== LOC100780174 (Uncharacterized protein), Glycine max ==

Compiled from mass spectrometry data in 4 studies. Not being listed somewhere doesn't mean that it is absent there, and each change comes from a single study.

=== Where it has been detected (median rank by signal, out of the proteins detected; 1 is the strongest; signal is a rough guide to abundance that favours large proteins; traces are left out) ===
• leaf	#2000 of 7200 (1 study)
• radicle	#1600 of 3100 (1 study)
• root	#2600 of 5500 (1 study)
• alternative protein food	#2800 of 4300 (1 study)

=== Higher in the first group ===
• flooding (2 days) vs non-flooded, in wild type [roots including hypocotyl of 4-day-old soybean seedlings, cultivar Enrei]: 2.2-fold (n=3)